## ARHGAP18 (Rho GTPase-activating protein 18), Bos taurus

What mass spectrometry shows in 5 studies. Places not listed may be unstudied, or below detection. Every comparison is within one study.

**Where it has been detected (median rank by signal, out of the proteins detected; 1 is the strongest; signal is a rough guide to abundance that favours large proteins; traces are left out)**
- kidney [rank 2100 of 5200 (1 study)]
- arcuate nucleus [rank 2000 of 4300 (1 study)]
- anterior pituitary [rank 2200 of 3800 (1 study)]
- MDBK cells [rank 2100 of 3100 (1 study)]
- granulosa cells [rank 2700 of 4100 (1 study)]